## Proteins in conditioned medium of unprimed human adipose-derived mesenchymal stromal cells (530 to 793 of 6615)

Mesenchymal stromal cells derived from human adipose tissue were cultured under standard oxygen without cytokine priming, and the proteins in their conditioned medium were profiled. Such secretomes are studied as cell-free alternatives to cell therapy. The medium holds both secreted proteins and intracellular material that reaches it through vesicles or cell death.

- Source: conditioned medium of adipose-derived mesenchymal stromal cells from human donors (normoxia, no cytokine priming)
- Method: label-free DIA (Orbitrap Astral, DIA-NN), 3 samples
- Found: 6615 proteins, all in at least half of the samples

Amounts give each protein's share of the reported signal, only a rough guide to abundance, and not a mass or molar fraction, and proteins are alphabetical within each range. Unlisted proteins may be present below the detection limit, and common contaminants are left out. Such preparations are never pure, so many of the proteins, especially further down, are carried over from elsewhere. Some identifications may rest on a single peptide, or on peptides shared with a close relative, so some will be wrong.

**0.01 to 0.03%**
Gene name,Name,Annotated in
ABRACL,Costars family protein ABRACL,
ACE,Angiotensin-converting enzyme,cell membrane and cytoplasm
ADAMTS5,A disintegrin and metalloproteinase with thrombospondin motifs 5,secreted and extracellular space
ADAMTSL1,ADAMTS-like protein 1,secreted and extracellular space
AGRN,Agrin,secreted and extracellular space
AHCYL1,S-adenosylhomocysteine hydrolase-like protein 1,endoplasmic reticulum and cytoplasm
AK2,"Adenylate kinase 2, mitochondrial",mitochondrion
AKR1A1,Aldo-keto reductase family 1 member A1,cytoplasm and cytosol
AKR1D1,Aldo-keto reductase family 1 member D1,cytoplasm
ANGPT1,Angiopoietin-1,secreted
APEX1,DNA repair nuclease/redox regulator APEX1,nucleus and nucleolus
APOD,Apolipoprotein D,secreted
ARCN1,Coatomer subunit delta,cytoplasm and Golgi
ARHGAP1,Rho GTPase-activating protein 1,cytoplasm
ATOX1,Copper transport protein ATOX1,
ATP6AP2,Renin receptor,endoplasmic reticulum and lysosome
AXL,Tyrosine-protein kinase receptor UFO,cell membrane
BASP1,Brain acid soluble protein 1,cell membrane and cell projection
BDH2,Dehydrogenase/reductase SDR family member 6,cytoplasm
C4A,Complement C4-A,secreted and synapse
C4B,Complement C4-B,secreted and synapse
CACNA2D1,Voltage-dependent calcium channel subunit alpha-2/delta-1,membrane and cell membrane
CALD1,Caldesmon,cytoplasm and cytoskeleton
CAPNS1,Calpain small subunit 1,cytoplasm and cell membrane
CBR1,Carbonyl reductase [NADPH] 1,cytoplasm
CBX3,Chromobox protein homolog 3,nucleus
CCDC22,Coiled-coil domain-containing protein 22,endosome and cytoplasm
CCN1,CCN family member 1,secreted
CCT2,T-complex protein 1 subunit beta,cytoplasm
CCT4,T-complex protein 1 subunit delta,cytoplasm and melanosome
CCT5,T-complex protein 1 subunit epsilon,cytoplasm and cytoskeleton
CCT7,T-complex protein 1 subunit eta,cytoplasm
CCT8,T-complex protein 1 subunit theta,cytoplasm and cytoskeleton
CDH13,Cadherin-13,cell membrane and cytoplasm
CHID1,Chitinase domain-containing protein 1,secreted and lysosome
CKAP4,Cytoskeleton-associated protein 4,endoplasmic reticulum and cell membrane
CLN5,Bis(monoacylglycero)phosphate synthase CLN5,lysosome and membrane
CLTA,Clathrin light chain A,cytoplasmic vesicle membrane and membrane
CMPK1,UMP-CMP kinase,nucleus and cytoplasm
CNN2,Calponin-2,
COG8,Conserved oligomeric Golgi complex subunit 8,Golgi
COL11A1,Collagen alpha-1(XI) chain,secreted and extracellular space
COL16A1,Collagen alpha-1(XVI) chain,secreted and extracellular space
COL4A3,Collagen alpha-3(IV) chain,secreted and extracellular space
COL5A3,Collagen alpha-3(V) chain,secreted and extracellular space
COL7A1,Collagen alpha-1(VII) chain,secreted and extracellular space
COLEC12,Collectin-12,membrane
COPA,Coatomer subunit alpha,cytoplasm and Golgi
COPZ1,Coatomer subunit zeta-1,cytoplasm and Golgi
CORO1C,Coronin-1C,cell membrane and cell projection
COX5B,"Cytochrome c oxidase subunit 5B, mitochondrial",mitochondrion
COX6B1,Cytochrome c oxidase subunit 6B1,mitochondrion
CPOX,"Oxygen-dependent coproporphyrinogen-III oxidase, mitochondrial",mitochondrion
CRTAP,Cartilage-associated protein,secreted and extracellular space
CSF1,Macrophage colony-stimulating factor 1,cell membrane and secreted
CUTA,Protein CutA,
CZIB,CXXC motif containing zinc binding protein,
DARS1,"Aspartate--tRNA ligase, cytoplasmic",cytoplasm and cytosol
DDB1,DNA damage-binding protein 1,cytoplasm and nucleus
DDT,D-dopachrome decarboxylase,cytoplasm
DDX17,Probable ATP-dependent RNA helicase DDX17,nucleus and nucleolus
DLST,"Dihydrolipoyllysine-residue succinyltransferase component of 2-oxoglutarate dehydrogenase complex, mitochondrial",mitochondrion and nucleus
DNAJC8,DnaJ homolog subfamily C member 8,nucleus
DPYSL3,Dihydropyrimidinase-related protein 3,cytoplasm and cell projection
DSP,Desmoplakin,cell junction and desmosome
DYNLL1,"Dynein light chain 1, cytoplasmic",cytoplasm and cytoskeleton
EHD1,EH domain-containing protein 1,recycling endosome membrane and early endosome membrane
EIF4B,Eukaryotic translation initiation factor 4B,
ELN,Elastin,secreted and extracellular space
ELOC,Elongin-C,nucleus
ERP29,Endoplasmic reticulum resident protein 29,endoplasmic reticulum and melanosome
EXT1,Exostosin-1,Golgi and endoplasmic reticulum
FAT1,Protocadherin Fat 1,cell membrane and nucleus
FH,"Fumarate hydratase, mitochondrial",mitochondrion and cytoplasm
FKBP11,Peptidyl-prolyl cis-trans isomerase FKBP11,membrane
FKBP2,Peptidyl-prolyl cis-trans isomerase FKBP2,endoplasmic reticulum
FST,Follistatin,secreted and nucleus
FUCA2,Plasma alpha-L-fucosidase,secreted
G3BP1,Ras GTPase-activating protein-binding protein 1,cytoplasm and cytosol
GART,Trifunctional purine biosynthetic protein adenosine-3,
GDI1,Rab GDP dissociation inhibitor alpha,cytoplasm and Golgi
GLOD4,Glyoxalase domain-containing protein 4,mitochondrion
GLUL,Glutamine synthetase,cytoplasm and cytosol
GM2A,Ganglioside GM2 activator,lysosome
GNB1,Guanine nucleotide-binding protein G(I)/G(S)/G(T) subunit beta-1,
GNPTG,N-acetylglucosamine-1-phosphotransferase subunit gamma,secreted and Golgi
GNS,N-acetylglucosamine-6-sulfatase,lysosome
GOLM1,Golgi membrane protein 1,Golgi
GOT1,"Aspartate aminotransferase, cytoplasmic",cytoplasm
GPC1,Glypican-1,cell membrane and endosome
GRN,Progranulin,secreted and lysosome
GSS,Glutathione synthetase,
H2AZ2/H2AZ1,Histone H2A.V,nucleus and chromosome
HABP2,Factor VII-activating protease,secreted
HDGF,Hepatoma-derived growth factor,nucleus and cytoplasm
HDLBP,Vigilin,cytoplasm and nucleus
HINT1,Adenosine 5'-monophosphoramidase HINT1,cytoplasm and nucleus
HIP1,Huntingtin-interacting protein 1,cytoplasm and nucleus
HK1,Hexokinase-1,mitochondrion and cytoplasm
HMGB3,High mobility group protein B3,nucleus and chromosome
HMOX1,Heme oxygenase 1,endoplasmic reticulum
HNRNPA3,Heterogeneous nuclear ribonucleoprotein A3,nucleus
HNRNPL,Heterogeneous nuclear ribonucleoprotein L,nucleus and nucleoplasm
HPRT1,Hypoxanthine-guanine phosphoribosyltransferase,cytoplasm
HSP90AB4P,Putative heat shock protein HSP 90-beta 4,cytoplasm
HSPA13,Heat shock 70 kDa protein 13,microsome and endoplasmic reticulum
HSPA1L,Heat shock 70 kDa protein 1-like,
HSPA4,Heat shock 70 kDa protein 4,cytoplasm
IARS1,"Isoleucine--tRNA ligase, cytoplasmic",cytoplasm and cytosol
IFI30,Gamma-interferon-inducible lysosomal thiol reductase,secreted and lysosome
ILF3,Interleukin enhancer-binding factor 3,nucleus and nucleolus
IPO5,Importin-5,cytoplasm and nucleus
ITGAV,Integrin alpha-V,cell membrane and cell junction
ITM2B,Integral membrane protein 2B,Golgi and cell membrane
JCHAIN,Immunoglobulin J chain,secreted
KHDRBS1,"KH domain-containing, RNA-binding, signal transduction-associated protein 1",nucleus and cytoplasm
KHSRP,Far upstream element-binding protein 2,nucleus and cytoplasm
KRT19,"Keratin, type I cytoskeletal 19",
LAMP1,Lysosome-associated membrane glycoprotein 1,lysosome and endosome membrane
LARS1,"Leucine--tRNA ligase, cytoplasmic",cytoplasm
LMAN2,Vesicular integral-membrane protein VIP36,endoplasmic reticulum and Golgi
LMNB1,Lamin-B1,nucleus
LMNB2,Lamin-B2,nucleus
LONP1,"Lon protease homolog, mitochondrial",mitochondrion
LRP1,Prolow-density lipoprotein receptor-related protein 1,cell membrane and membrane
MACROH2A1,Core histone macro-H2A.1,nucleus and chromosome
MAP1B,Microtubule-associated protein 1B,cytoplasm and cytoskeleton
MAP4,Microtubule-associated protein 4,cytoplasm and cytoskeleton
MAPK15,Mitogen-activated protein kinase 15,cytoplasm and cytoskeleton
MARCKS,Myristoylated alanine-rich C-kinase substrate,cell membrane and cytoplasm
METRNL,Meteorin-like protein,secreted
MTREX,Exosome RNA helicase MTR4,nucleus and nucleoplasm
MYOF,Myoferlin,cell membrane and nucleus
NAP1L1,Nucleosome assembly protein 1-like 1,nucleus and melanosome
NCALD,Neurocalcin-delta,
NCK1,SH2/SH3 adapter protein NCK1,cytoplasm and endoplasmic reticulum
NDRG1,Protein NDRG1,cytoplasm and cytosol
NEDD8,Ubiquitin-like protein NEDD8,nucleus
NEFM,Neurofilament medium polypeptide,cytoplasm and cytoskeleton
NIBAN2,Protein Niban 2,cytoplasm and cytosol
NONO,Non-POU domain-containing octamer-binding protein,nucleus and nucleolus
NPEPPS,Puromycin-sensitive aminopeptidase,cytoplasm and cytosol
NQO1,NAD(P)H dehydrogenase [quinone] 1,cytoplasm and cytosol
NQO2,Ribosyldihydronicotinamide dehydrogenase [quinone],cytoplasm
NUCKS1,Nuclear ubiquitous casein and cyclin-dependent kinase substrate 1,nucleus and chromosome
NUDT5,ADP-sugar pyrophosphatase,nucleus
OLFML2A,Olfactomedin-like protein 2A,secreted
OTUB1,Ubiquitin thioesterase OTUB1,cytoplasm
P0DOX8,Immunoglobulin lambda-1 light chain,secreted and cell membrane
P4HA2,Prolyl 4-hydroxylase subunit alpha-2,endoplasmic reticulum
PABPC4,Polyadenylate-binding protein 4,cytoplasm
PAFAH1B2,Platelet-activating factor acetylhydrolase IB subunit alpha2,cytoplasm
PAICS,Bifunctional phosphoribosylaminoimidazole carboxylase/phosphoribosylaminoimidazole succinocarboxamide synthetase,
PAPPA,Pappalysin-1,secreted
PCMT1,Protein-L-isoaspartate(D-aspartate) O-methyltransferase,cytoplasm and cytosol
PEPD,Xaa-Pro dipeptidase,
PFDN2,Prefoldin subunit 2,nucleus and cytoplasm
PFDN5,Prefoldin subunit 5,nucleus and cytoplasm
PFDN6,Prefoldin subunit 6,
PFKP,"ATP-dependent 6-phosphofructokinase, platelet type",cytoplasm
PGM1,Phosphoglucomutase-1,cytoplasm
PHB1,Prohibitin 1,mitochondrion and nucleus
PITPNB,Phosphatidylinositol transfer protein beta isoform,Golgi and endoplasmic reticulum
PLIN3,Perilipin-3,lipid droplet and endosome membrane
PNP,Purine nucleoside phosphorylase,cytoplasm
PPIC,Peptidyl-prolyl cis-trans isomerase C,cytoplasm
PRDX4,Peroxiredoxin-4,cytoplasm and endoplasmic reticulum
PREX1,"Phosphatidylinositol 3,4,5-trisphosphate-dependent Rac exchanger 1 protein",cytoplasm and cytosol
PRNP,Major prion protein,cell membrane and Golgi
PSMA2,Proteasome subunit alpha type-2,cytoplasm and nucleus
PSMB2,Proteasome subunit beta type-2,cytoplasm and nucleus
PSMB5,Proteasome subunit beta type-5,cytoplasm and nucleus
PSMB6,Proteasome subunit beta type-6,cytoplasm and nucleus
PSMB7,Proteasome subunit beta type-7,cytoplasm and nucleus
PSMD11,26S proteasome non-ATPase regulatory subunit 11,nucleus and cytoplasm
PSMD13,26S proteasome non-ATPase regulatory subunit 13,
PSMD2,26S proteasome non-ATPase regulatory subunit 2,
PTGDS,Prostaglandin-H2 D-isomerase,rough endoplasmic reticulum and nucleus
PTGES3,Prostaglandin E synthase 3,cytoplasm
PTK7,Inactive tyrosine-protein kinase 7,membrane and cell junction
PYGB,"Glycogen phosphorylase, brain form",
RAB11B,Ras-related protein Rab-11B,recycling endosome membrane and cytoplasmic vesicle
RAB1A,Ras-related protein Rab-1A,Golgi and endoplasmic reticulum
RAB33B,Ras-related protein Rab-33B,Golgi and preautophagosomal structure membrane
RAC2,Ras-related C3 botulinum toxin substrate 2,cytoplasm
RBPJ,Recombining binding protein suppressor of hairless,nucleus and cytoplasm
REXO2,"Oligoribonuclease, mitochondrial",mitochondrion and cytoplasm
RHOA,Transforming protein RhoA,cell membrane and cytoplasm
RHOB,Rho-related GTP-binding protein RhoB,late endosome membrane and cell membrane
RNASE4,Ribonuclease 4,secreted
RPL13A,Large ribosomal subunit protein uL13,cytoplasm
RPL18A,Large ribosomal subunit protein eL20,cytoplasm
RPL21,Large ribosomal subunit protein eL21,cytoplasm and cytosol
RPL22,Large ribosomal subunit protein eL22,cytoplasm
RPL23A,Large ribosomal subunit protein uL23,cytoplasm and nucleus
RPL26,Large ribosomal subunit protein uL24,cytoplasm
RPL28,Large ribosomal subunit protein eL28,cytoplasm
RPL35,Large ribosomal subunit protein uL29,cytoplasm
RPL36,Large ribosomal subunit protein eL36,cytoplasm and cytosol
RPL38,Large ribosomal subunit protein eL38,cytoplasm
RPL5,Large ribosomal subunit protein uL18,cytoplasm and nucleus
RPL8,Large ribosomal subunit protein uL2,cytoplasm
RPL9,Large ribosomal subunit protein uL6,cytoplasm
RPN1,Dolichyl-diphosphooligosaccharide--protein glycosyltransferase subunit 1,endoplasmic reticulum and melanosome
RPS11,Small ribosomal subunit protein uS17,cytoplasm and nucleus
RPS13,Small ribosomal subunit protein uS15,cytoplasm and nucleus
RPS15A,Small ribosomal subunit protein uS8,cytoplasm and nucleus
RPS26,Small ribosomal subunit protein eS26,cytoplasm and cytosol
RPS6,Small ribosomal subunit protein eS6,cytoplasm and nucleus
RRBP1,Ribosome-binding protein 1,endoplasmic reticulum
RSU1,Ras suppressor protein 1,
S100A16,Protein S100-A16,nucleus and nucleolus
SARS1,"Serine--tRNA ligase, cytoplasmic",cytoplasm and nucleus
SCP2,Sterol carrier protein 2,peroxisome and cytoplasm
SDCBP,Syntenin-1,cell junction and focal adhesion
SEC22B,Vesicle-trafficking protein SEC22b,endoplasmic reticulum and Golgi
SEC24D,Protein transport protein Sec24D,cytoplasmic vesicle and copii-coated vesicle membrane
SEPTIN9,Septin-9,cytoplasm and cytoskeleton
SERPINB6,Serpin B6,cytoplasm
SFPQ,"Splicing factor, proline- and glutamine-rich",nucleus and cytoplasm
SH3BGRL,Adapter SH3BGRL,cytoplasm and cytosol
SLC25A3,Solute carrier family 25 member 3,mitochondrion
SNRPD2,Small nuclear ribonucleoprotein Sm D2,cytoplasm and cytosol
SPTAN1,"Spectrin alpha chain, non-erythrocytic 1",cytoplasm and cytoskeleton
SPTBN1,"Spectrin beta chain, non-erythrocytic 1",cytoplasm and cytoskeleton
SRP9,Signal recognition particle 9 kDa protein,cytoplasm
SRRT,Serrate RNA effector molecule homolog,nucleus and nucleoplasm
SRSF1,Serine/arginine-rich splicing factor 1,cytoplasm and nucleus
SRSF2,Serine/arginine-rich splicing factor 2,nucleus and nucleoplasm
SSB,Lupus La protein,nucleus
SSC5D,Soluble scavenger receptor cysteine-rich domain-containing protein SSC5D,secreted and cytoplasm
SSR1,Translocon-associated protein subunit alpha,endoplasmic reticulum
SSR4,Translocon-associated protein subunit delta,endoplasmic reticulum
STIP1,Stress-induced-phosphoprotein 1,cytoplasm and nucleus
STMN1,Stathmin,cytoplasm and cytoskeleton
TAF15,TATA-binding protein-associated factor 2N,nucleus and cytoplasm
TCP1,T-complex protein 1 subunit alpha,cytoplasm and cytosol
TFPI,Tissue factor pathway inhibitor,secreted and microsome membrane
TGM2,Protein-glutamine gamma-glutamyltransferase 2,cytoplasm and cytosol
TNFAIP6,Tumor necrosis factor-inducible gene 6 protein,secreted
TOLLIP,Toll-interacting protein,cytoplasm and endosome
TPD52L2,Tumor protein D54,
TPP1,Tripeptidyl-peptidase 1,lysosome and melanosome
TWF1,Twinfilin-1,cytoplasm and cytoskeleton
TWF2,Twinfilin-2,cytoplasm and cytoskeleton
TXNL1,Thioredoxin-like protein 1,cytoplasm and nucleus
U2AF2,Splicing factor U2AF 65 kDa subunit,nucleus
UBE2D3,Ubiquitin-conjugating enzyme E2 D3,cell membrane and endosome membrane
UBE2I,SUMO-conjugating enzyme UBC9,nucleus and cytoplasm
UBE2K,Ubiquitin-conjugating enzyme E2 K,cytoplasm
UBE2L3,Ubiquitin-conjugating enzyme E2 L3,nucleus and cytoplasm
UFM1,Ubiquitin-fold modifier 1,nucleus and cytoplasm
UGDH,UDP-glucose 6-dehydrogenase,
UGP2,UTP--glucose-1-phosphate uridylyltransferase,cytoplasm
UQCRC2,"Cytochrome b-c1 complex subunit 2, mitochondrial",mitochondrion
UTRN,Utrophin,postsynaptic cell membrane and cytoplasm
VDAC2,Non-selective voltage-gated ion channel VDAC2,mitochondrion and membrane
VPS35,Vacuolar protein sorting-associated protein 35,cytoplasm and membrane
WARS1,"Tryptophan--tRNA ligase, cytoplasmic",cytoplasm
XRCC5,X-ray repair cross-complementing protein 5,nucleus and nucleolus
XRCC6,X-ray repair cross-complementing protein 6,nucleus and chromosome
XRN2,5'-3' exoribonuclease 2,nucleus and nucleolus
XYLT1,Xylosyltransferase 1,Golgi and secreted
ZYX,Zyxin,cytoplasm and cytoskeleton